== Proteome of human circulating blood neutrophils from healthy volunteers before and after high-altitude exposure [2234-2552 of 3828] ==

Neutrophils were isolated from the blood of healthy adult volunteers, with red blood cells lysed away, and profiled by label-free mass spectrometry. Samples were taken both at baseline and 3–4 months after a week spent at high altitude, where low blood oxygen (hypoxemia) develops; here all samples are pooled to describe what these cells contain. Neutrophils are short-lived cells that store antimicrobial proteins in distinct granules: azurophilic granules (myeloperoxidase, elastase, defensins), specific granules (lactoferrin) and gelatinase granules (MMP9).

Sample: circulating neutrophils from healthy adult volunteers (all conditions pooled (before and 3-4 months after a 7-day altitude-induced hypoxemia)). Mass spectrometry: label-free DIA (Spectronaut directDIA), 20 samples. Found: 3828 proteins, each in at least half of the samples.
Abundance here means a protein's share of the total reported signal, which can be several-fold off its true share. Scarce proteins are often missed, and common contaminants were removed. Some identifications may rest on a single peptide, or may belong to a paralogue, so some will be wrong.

gene	description	amount (ppm)	seen_in
ARRB1	Beta-arrestin-1	6.5	20/20
FASN	Fatty acid synthase	6.4	20/20
AKR1C1	Aldo-keto reductase family 1 member C1	6.4	20/20
FCGRT	IgG receptor FcRn large subunit p51	6.4	20/20
CHKB	Choline/ethanolamine kinase	6.4	20/20
TOR2A	Torsin-2A	6.4	20/20
CEACAM3	Cell adhesion molecule CEACAM3	6.4	20/20
CRB2	Protein crumbs homolog 2	6.4	20/20
NME1	Nucleoside diphosphate kinase A	6.4	20/20
SEMA4A	Semaphorin-4A	6.4	20/20
GGA1	ADP-ribosylation factor-binding protein GGA1	6.4	20/20
SRP72	Signal recognition particle subunit SRP72	6.4	20/20
CHTOP	Chromatin target of PRMT1 protein	6.4	20/20
TXNDC12	Thioredoxin domain-containing protein 12	6.4	20/20
CEMIP2	Cell surface hyaluronidase CEMIP2	6.3	20/20
YY1	Transcriptional repressor protein YY1	6.3	20/20
VTI1B	Vesicle transport through interaction with t-SNAREs homolog 1B	6.3	20/20
CASP6	Caspase-6	6.3	20/20
DTX3L	E3 ubiquitin-protein ligase DTX3L	6.3	20/20
ACAD9	Complex I assembly factor ACAD9, mitochondrial	6.3	20/20
ATP5F1D	ATP synthase F(1) complex subunit delta, mitochondrial	6.3	20/20
AGPAT2	1-acyl-sn-glycerol-3-phosphate acyltransferase beta	6.2	20/20
NUP160	Nuclear pore complex protein Nup160	6.2	20/20
GALT	Galactose-1-phosphate uridylyltransferase	6.2	20/20
COX6B1	Cytochrome c oxidase subunit 6B1	6.2	20/20
DGKZ	Diacylglycerol kinase zeta	6.2	20/20
PFDN4	Prefoldin subunit 4	6.2	20/20
TNFRSF1B	Tumor necrosis factor receptor superfamily member 1B	6.1	20/20
STK17B	Serine/threonine-protein kinase 17B	6.1	20/20
COMMD2	COMM domain-containing protein 2	6.1	20/20
SPNS1	Protein spinster homolog 1	6.1	20/20
PLEKHA2	Pleckstrin homology domain-containing family A member 2	6.1	20/20
RNPS1	RNA-binding protein with serine-rich domain 1	6.1	20/20
ZW10	Centromere/kinetochore protein zw10 homolog	6.1	20/20
XRCC1	DNA repair protein XRCC1	6.1	20/20
SKIC2	Superkiller complex protein 2	6.1	20/20
PIGS	GPI-anchor transamidase component PIGS	6.1	20/20
RPL35A	Large ribosomal subunit protein eL33	6	20/20
RAB19	Ras-related protein Rab-19	6	20/20
BLOC1S1	Biogenesis of lysosome-related organelles complex 1 subunit 1	6	20/20
CTPS2	CTP synthase 2	6	20/20
PCTP	Phosphatidylcholine transfer protein	6	20/20
SLC25A40	Mitochondrial glutathione transporter SLC25A40	6	20/20
CEBPB	CCAAT/enhancer-binding protein beta	6	20/20
IL1RN	Interleukin-1 receptor antagonist protein	6	20/20
GALNT1	Polypeptide N-acetylgalactosaminyltransferase 1	6	20/20
ATAD3A	ATPase family AAA domain-containing protein 3A	5.9	20/20
CUL5	Cullin-5	5.9	20/20
MAPRE2	Microtubule-associated protein RP/EB family member 2	5.9	20/20
SHOC2	Leucine-rich repeat protein SHOC-2	5.9	20/20
RPL32	Large ribosomal subunit protein eL32	5.9	20/20
COMMD3	COMM domain-containing protein 3	5.9	20/20
FLI1	Friend leukemia integration 1 transcription factor	5.9	20/20
PSAT1	Phosphoserine aminotransferase	5.9	20/20
NDUFV2	NADH dehydrogenase [ubiquinone] flavoprotein 2, mitochondrial	5.9	20/20
DEGS1	Sphingolipid delta(4)-desaturase DES1	5.9	20/20
TRIOBP	TRIO and F-actin-binding protein	5.9	20/20
CD37	Leukocyte antigen CD37	5.9	20/20
ACOT13	Acyl-coenzyme A thioesterase 13	5.8	20/20
ARL6IP6	ADP-ribosylation factor-like protein 6-interacting protein 6	5.8	20/20
TRAPPC6B	Trafficking protein particle complex subunit 6B	5.8	20/20
PTAFR	Platelet-activating factor receptor	5.8	20/20
PDIA5	Protein disulfide-isomerase A5	5.8	20/20
HACD3	Very-long-chain (3R)-3-hydroxyacyl-CoA dehydratase 3	5.8	20/20
IGBP1	Immunoglobulin-binding protein 1	5.8	20/20
NHLRC3	NHL repeat-containing protein 3	5.8	20/20
OSBPL2	Oxysterol-binding protein-related protein 2	5.8	20/20
NUP214	Nuclear pore complex protein Nup214	5.8	20/20
MIX23	Protein MIX23	5.7	20/20
KIF2A	Kinesin-like protein KIF2A	5.7	20/20
UBTF	Nucleolar transcription factor 1	5.7	20/20
RALGAPA2	Ral GTPase-activating protein subunit alpha-2	5.7	20/20
EIF4G3	Eukaryotic translation initiation factor 4 gamma 3	5.7	20/20
IVD	Isovaleryl-CoA dehydrogenase, mitochondrial	5.7	20/20
GLIPR1	Glioma pathogenesis-related protein 1	5.7	20/20
MSRB1	Methionine-R-sulfoxide reductase B1	5.7	20/20
A1BG	Alpha-1B-glycoprotein	5.6	20/20
GMDS	GDP-mannose 4,6 dehydratase	5.6	20/20
GALC	Galactocerebrosidase	5.6	20/20
GSK3A	Glycogen synthase kinase-3 alpha	5.6	20/20
RALGAPB	Ral GTPase-activating protein subunit beta	5.6	20/20
ARRDC1	Arrestin domain-containing protein 1	5.6	20/20
PTDSS1	Phosphatidylserine synthase 1	5.6	20/20
CEBPE	CCAAT/enhancer-binding protein epsilon	5.6	20/20
RBX1	E3 ubiquitin-protein ligase RBX1	5.6	20/20
SKIC3	Superkiller complex protein 3	5.6	20/20
LSM7	U6 snRNA-associated Sm-like protein LSm7	5.6	20/20
NUBP2	Cytosolic Fe-S cluster assembly factor NUBP2	5.5	20/20
BICD2	Protein bicaudal D homolog 2	5.5	20/20
EXOC1	Exocyst complex component 1	5.5	20/20
GABPA	GA-binding protein alpha chain	5.5	20/20
TRAPPC11	Trafficking protein particle complex subunit 11	5.5	20/20
NUDCD2	NudC domain-containing protein 2	5.5	20/20
WDFY4	WD repeat- and FYVE domain-containing protein 4	5.5	20/20
TFAM	Transcription factor A, mitochondrial	5.5	20/20
PPIH	Peptidyl-prolyl cis-trans isomerase H	5.5	20/20
RAP1GDS1	Rap1 GTPase-GDP dissociation stimulator 1	5.5	20/20
DAD1	Dolichyl-diphosphooligosaccharide--protein glycosyltransferase subunit DAD1	5.5	20/20
FGFR1OP2	FGFR1 oncogene partner 2	5.5	20/20
NIF3L1	NIF3-like protein 1	5.4	20/20
CD300LF	CMRF35-like molecule 1	5.4	20/20
TRIQK	Triple QxxK/R motif-containing protein	5.4	20/20
PFDN5	Prefoldin subunit 5	5.4	20/20
RBBP9	Serine hydrolase RBBP9	5.4	20/20
GCLC	Glutamate--cysteine ligase catalytic subunit	5.4	20/20
CUTC	Copper homeostasis protein cutC homolog	5.4	20/20
LACTB	Serine beta-lactamase-like protein LACTB, mitochondrial	5.4	20/20
RAE1	mRNA export factor RAE1	5.4	20/20
STX4	Syntaxin-4	5.3	20/20
PTBP2	Polypyrimidine tract-binding protein 2	5.3	20/20
SCPEP1	Retinoid-inducible serine carboxypeptidase	5.3	20/20
CDK5	Cyclin-dependent kinase 5	5.3	20/20
MTMR6	Phosphatidylinositol-3,5-bisphosphate 3-phosphatase MTMR6	5.3	20/20
KDM3B	Lysine-specific demethylase 3B	5.3	20/20
SCYL2	SCY1-like protein 2	5.3	20/20
CRYZL1	Quinone oxidoreductase-like protein 1	5.3	20/20
IFI30	Gamma-interferon-inducible lysosomal thiol reductase	5.3	20/20
TOR1B	Torsin-1B	5.3	20/20
PRKRA	Interferon-inducible double-stranded RNA-dependent protein kinase activator A	5.3	20/20
VPS26C	Vacuolar protein sorting-associated protein 26C	5.3	20/20
GMPR2	GMP reductase 2	5.3	20/20
NCBP1	Nuclear cap-binding protein subunit 1	5.2	20/20
ACYP1	Acylphosphatase-1	5.2	20/20
MAFG	Transcription factor MafG	5.2	20/20
DDAH1	N(G),N(G)-dimethylarginine dimethylaminohydrolase 1	5.2	20/20
ILVBL	2-hydroxyacyl-CoA lyase 2	5.2	20/20
TNFAIP6	Tumor necrosis factor-inducible gene 6 protein	5.2	20/20
LTC4S	Leukotriene C4 synthase	5.2	20/20
TESC	Calcineurin B homologous protein 3	5.2	20/20
STRN3	Striatin-3	5.2	20/20
HINT3	Adenosine 5'-monophosphoramidase HINT3	5.2	20/20
VMP1	Vacuole membrane protein 1	5.2	20/20
THOP1	Thimet oligopeptidase	5.2	20/20
SEC61B	Protein transport protein Sec61 subunit beta	5.2	20/20
UBE2D1/UBE2D4	Ubiquitin-conjugating enzyme E2 D1	5.1	20/20
SMARCE1	SWI/SNF-related matrix-associated actin-dependent regulator of chromatin subfamily E member 1	5.1	20/20
APIP	Methylthioribulose-1-phosphate dehydratase	5.1	20/20
PGGT1B	Geranylgeranyl transferase type-1 subunit beta	5.1	20/20
SNRPC	U1 small nuclear ribonucleoprotein C	5.1	20/20
IKBKG	NF-kappa-B essential modulator	5.1	20/20
GGA3	ADP-ribosylation factor-binding protein GGA3	5.1	20/20
TFG	Protein TFG	5.1	20/20
LONP1	Lon protease homolog, mitochondrial	5.1	20/20
VAPB	Vesicle-associated membrane protein-associated protein B/C	5.1	20/20
AOC1	Diamine oxidase [copper-containing]	5.1	20/20
ARPC5L	Actin-related protein 2/3 complex subunit 5-like protein	5	20/20
NEDD9	Enhancer of filamentation 1	5	20/20
RPS6KB2	Ribosomal protein S6 kinase beta-2	5	19/20
RHOF	Rho-related GTP-binding protein RhoF	5	20/20
MT-CO1	Cytochrome c oxidase subunit 1	5	20/20
WIPI1	WD repeat domain phosphoinositide-interacting protein 1	5	20/20
PPT1	Palmitoyl-protein thioesterase 1	5	20/20
HMGCL	Hydroxymethylglutaryl-CoA lyase, mitochondrial	5	20/20
LMNA	Prelamin-A/C	5	20/20
HDAC2	Histone deacetylase 2	5	20/20
PRRC1	Protein PRRC1	5	20/20
CD82	CD82 antigen	5	20/20
BRI3	Membrane protein BRI3	4.9	20/20
NT5C3A	Cytosolic 5'-nucleotidase 3A	4.9	20/20
ALG5	Dolichyl-phosphate beta-glucosyltransferase	4.9	20/20
HBA1	Hemoglobin subunit alpha	4.9	20/20
ALG2	Alpha-1,3/1,6-mannosyltransferase ALG2	4.9	20/20
ITSN2	Intersectin-2	4.9	20/20
VKORC1L1	Vitamin K epoxide reductase complex subunit 1-like protein 1	4.9	20/20
SEC24B	Protein transport protein Sec24B	4.9	20/20
LNPEP	Leucyl-cystinyl aminopeptidase	4.9	20/20
CMAS	N-acylneuraminate cytidylyltransferase	4.9	20/20
PNN	Pinin	4.8	20/20
TRIR	Telomerase RNA component interacting RNase	4.8	20/20
FAM162A	Protein FAM162A	4.8	20/20
STRIP1	Striatin-interacting protein 1	4.8	20/20
NXF1	Nuclear RNA export factor 1	4.8	20/20
RNASEH2C	Ribonuclease H2 subunit C	4.8	20/20
ACSS2	Acetyl-coenzyme A synthetase, cytoplasmic	4.8	20/20
FAF2	FAS-associated factor 2	4.8	20/20
SRSF4	Serine/arginine-rich splicing factor 4	4.7	20/20
BAZ1B	Tyrosine-protein kinase BAZ1B	4.7	20/20
GBF1	Golgi-specific brefeldin A-resistance guanine nucleotide exchange factor 1	4.7	20/20
PARP10	Protein mono-ADP-ribosyltransferase PARP10	4.7	20/20
UBAP2L	Ubiquitin-associated protein 2-like	4.7	20/20
RPL31	Large ribosomal subunit protein eL31	4.7	20/20
DGAT1	Diacylglycerol O-acyltransferase 1	4.7	20/20
DHRSX	Polyprenol dehydrogenase	4.7	20/20
CERS2	Ceramide synthase 2	4.7	20/20
PFDN1	Prefoldin subunit 1	4.7	20/20
HTRA2	Serine protease HTRA2, mitochondrial	4.7	20/20
PPP1R9B	Neurabin-2	4.6	20/20
SPPL2A	Signal peptide peptidase-like 2A	4.6	20/20
FAAH	Fatty-acid amide hydrolase 1	4.6	20/20
SCAMP1	Secretory carrier-associated membrane protein 1	4.6	20/20
LGALSL	Galectin-related protein	4.6	20/20
SLPI	Antileukoproteinase	4.6	20/20
MTHFS	5-formyltetrahydrofolate cyclo-ligase	4.6	20/20
OSGEP	tRNA N6-adenosine threonylcarbamoyltransferase	4.6	20/20
GLUL	Glutamine synthetase	4.6	20/20
EML3	Echinoderm microtubule-associated protein-like 3	4.6	20/20
RPS27L	Ribosomal protein eS27-like	4.6	20/20
COMMD8	COMM domain-containing protein 8	4.6	20/20
CHCHD3	MICOS complex subunit MIC19	4.5	20/20
POLR2B	DNA-directed RNA polymerase II subunit RPB2	4.5	20/20
FN3KRP	Ketosamine-3-kinase	4.5	20/20
MPP1	55 kDa erythrocyte membrane protein	4.5	20/20
SLC39A11	Zinc transporter ZIP11	4.5	20/20
CTCF	Transcriptional repressor CTCF	4.5	20/20
MYCBP2	E3 ubiquitin-protein ligase MYCBP2	4.5	20/20
OSTC	Oligosaccharyltransferase complex subunit OSTC	4.5	20/20
FXR2	RNA-binding protein FXR2	4.5	20/20
VPS36	Vacuolar protein-sorting-associated protein 36	4.5	20/20
LYPLAL1	Lysophospholipase-like protein 1	4.5	20/20
IGLL5/IGLC1	Immunoglobulin lambda-like polypeptide 5	4.5	20/20
FAM98B	Protein FAM98B	4.5	20/20
SMARCA2	SWI/SNF-related matrix-associated actin-dependent regulator of chromatin subfamily A member 2	4.5	20/20
PIN4	Peptidyl-prolyl cis-trans isomerase NIMA-interacting 4	4.5	20/20
Q6ZSR9	Uncharacterized protein FLJ45252	4.5	20/20
EFL1	Elongation factor-like GTPase 1	4.5	20/20
CD33	Myeloid cell surface antigen CD33	4.4	20/20
LCLAT1	Lysocardiolipin acyltransferase 1	4.4	20/20
ILKAP	Integrin-linked kinase-associated serine/threonine phosphatase 2C	4.4	20/20
DLAT	Dihydrolipoyllysine-residue acetyltransferase component of pyruvate dehydrogenase complex, mitochondrial	4.4	20/20
SELENOH	Selenoprotein H	4.4	20/20
FBXO6	F-box only protein 6	4.4	20/20
PGM2L1	Glucose 1,6-bisphosphate synthase	4.4	20/20
GDAP2	Ganglioside-induced differentiation-associated protein 2	4.4	20/20
CNOT1	CCR4-NOT transcription complex subunit 1	4.4	20/20
RRM2B	Ribonucleoside-diphosphate reductase subunit M2 B	4.4	20/20
NT5DC1	5'-nucleotidase domain-containing protein 1	4.4	20/20
B4GALT1	Beta-1,4-galactosyltransferase 1	4.4	20/20
ARMC1	Armadillo repeat-containing protein 1	4.4	20/20
TMC8	Transmembrane channel-like protein 8	4.4	20/20
NCLN	BOS complex subunit NCLN	4.4	20/20
LIG3	DNA ligase 3	4.4	20/20
NRDC	Nardilysin	4.4	20/20
RNF20	E3 ubiquitin-protein ligase BRE1A	4.4	20/20
DARS2	Aspartate--tRNA ligase, mitochondrial	4.4	20/20
CWF19L1	CWF19-like protein 1	4.4	20/20
KCNA10	Potassium voltage-gated channel subfamily A member 10	4.3	20/20
OSBPL11	Oxysterol-binding protein-related protein 11	4.3	20/20
GGPS1	Geranylgeranyl pyrophosphate synthase	4.3	20/20
TMEM164	Transmembrane protein 164	4.3	20/20
NAGA	Alpha-N-acetylgalactosaminidase	4.3	20/20
SGTA	Small glutamine-rich tetratricopeptide repeat-containing protein alpha	4.3	20/20
BAG6	Large proline-rich protein BAG6	4.3	20/20
EMP3	Epithelial membrane protein 3	4.3	20/20
LAT2	Linker for activation of T-cells family member 2	4.3	20/20
AAMDC	Mth938 domain-containing protein	4.3	20/20
PILRA	Paired immunoglobulin-like type 2 receptor alpha	4.3	20/20
MICU1	Calcium uptake protein 1, mitochondrial	4.3	20/20
TSTD1	Thiosulfate:glutathione sulfurtransferase	4.3	20/20
BUD31	Protein BUD31 homolog	4.3	20/20
PPP3CB	Serine/threonine-protein phosphatase 2B catalytic subunit beta isoform	4.3	20/20
NDUFB10	NADH dehydrogenase [ubiquinone] 1 beta subcomplex subunit 10	4.3	20/20
HBS1L	HBS1-like protein	4.2	20/20
ABHD16A	Phosphatidylserine lipase ABHD16A	4.2	20/20
ARHGEF7	Rho guanine nucleotide exchange factor 7	4.2	20/20
PCBD1	Pterin-4-alpha-carbinolamine dehydratase	4.2	20/20
NUP85	Nuclear pore complex protein Nup85	4.2	20/20
BOD1L1	Biorientation of chromosomes in cell division protein 1-like 1	4.2	20/20
C16orf54	Transmembrane protein C16orf54	4.2	20/20
NDRG3	Protein NDRG3	4.2	20/20
MDP1	Magnesium-dependent phosphatase 1	4.2	20/20
SMAD2	Mothers against decapentaplegic homolog 2	4.2	20/20
ACADS	Short-chain specific acyl-CoA dehydrogenase, mitochondrial	4.1	20/20
NDUFB9	NADH dehydrogenase [ubiquinone] 1 beta subcomplex subunit 9	4.1	20/20
CXorf38	Uncharacterized protein CXorf38	4.1	20/20
BABAM2	BRISC and BRCA1-A complex member 2	4.1	20/20
ACOT1	Acyl-coenzyme A thioesterase 1	4.1	20/20
ATP6V1F	V-type proton ATPase subunit F	4.1	20/20
PRDX4	Peroxiredoxin-4	4.1	20/20
GPAA1	GPI-anchor transamidase component GPAA1	4.1	20/20
SYNGR1	Synaptogyrin-1	4.1	20/20
ASMTL	Probable bifunctional dTTP/UTP pyrophosphatase/methyltransferase protein	4.1	20/20
RHOT2	Mitochondrial Rho GTPase 2	4.1	20/20
TMBIM6	Bax inhibitor 1	4.1	20/20
WDR26	WD repeat-containing protein 26	4.1	20/20
ABRAXAS2	BRISC complex subunit Abraxas 2	4	20/20
TM6SF1	Transmembrane 6 superfamily member 1	4	20/20
REPS2	RalBP1-associated Eps domain-containing protein 2	4	20/20
GFAP	Glial fibrillary acidic protein	4	20/20
GCHFR	GTP cyclohydrolase 1 feedback regulatory protein	4	20/20
TUBGCP3	Gamma-tubulin complex component 3	4	20/20
PANK4	4'-phosphopantetheine phosphatase	3.9	20/20
OGFRL1	Opioid growth factor receptor-like protein 1	3.9	20/20
KIF13A	Kinesin-like protein KIF13A	3.9	20/20
HLA-H	Putative HLA class I histocompatibility antigen, alpha chain H	3.9	20/20
SGTB	Small glutamine-rich tetratricopeptide repeat-containing protein beta	3.9	20/20
CTBP2	C-terminal-binding protein 2	3.9	20/20
FAM177A1	Protein FAM177A1	3.9	20/20
RBM3	RNA-binding protein 3	3.9	20/20
RBM4	RNA-binding protein 4	3.9	20/20
UNC93B1	Protein unc-93 homolog B1	3.9	20/20
FHL3	Four and a half LIM domains protein 3	3.9	20/20
OXCT1	Succinyl-CoA:3-ketoacid coenzyme A transferase 1, mitochondrial	3.8	20/20
PPM1G	Protein phosphatase 1G	3.8	20/20
RPS24	Small ribosomal subunit protein eS24	3.8	20/20
CYLD	Ubiquitin carboxyl-terminal hydrolase CYLD	3.8	20/20
EIF4E3	Eukaryotic translation initiation factor 4E type 3	3.8	20/20
AUP1	Lipid droplet-regulating VLDL assembly factor AUP1	3.8	20/20
TM7SF3	Transmembrane 7 superfamily member 3	3.8	20/20
TRAPPC8	Trafficking protein particle complex subunit 8	3.8	20/20
STX8	Syntaxin-8	3.8	20/20
IRAK4	Interleukin-1 receptor-associated kinase 4	3.8	20/20
DRAP1	Dr1-associated corepressor	3.8	20/20
UQCRQ	Cytochrome b-c1 complex subunit 8	3.8	20/20
GHDC	GH3 domain-containing protein	3.8	20/20
EIF1AX	Eukaryotic translation initiation factor 1A, X-chromosomal	3.8	20/20
PRPF31	U4/U6 small nuclear ribonucleoprotein Prp31	3.8	20/20
CEACAM4	Cell adhesion molecule CEACAM4	3.8	20/20
DIP2A	Disco-interacting protein 2 homolog A	3.8	20/20
NSUN2	RNA cytosine C(5)-methyltransferase NSUN2	3.8	20/20
NFE2	Transcription factor NF-E2 45 kDa subunit	3.8	20/20
ATM	Serine-protein kinase ATM	3.8	20/20
SPAST	Spastin	3.8	20/20
DLGAP4	Disks large-associated protein 4	3.8	20/20
LCMT1	Leucine carboxyl methyltransferase 1	3.8	20/20
NPEPL1	Probable aminopeptidase NPEPL1	3.8	20/20
NDUFS5	NADH dehydrogenase [ubiquinone] iron-sulfur protein 5	3.8	20/20
CP	Ceruloplasmin	3.7	20/20
HGSNAT	Heparan-alpha-glucosaminide N-acetyltransferase	3.7	20/20
GALK2	N-acetylgalactosamine kinase	3.7	20/20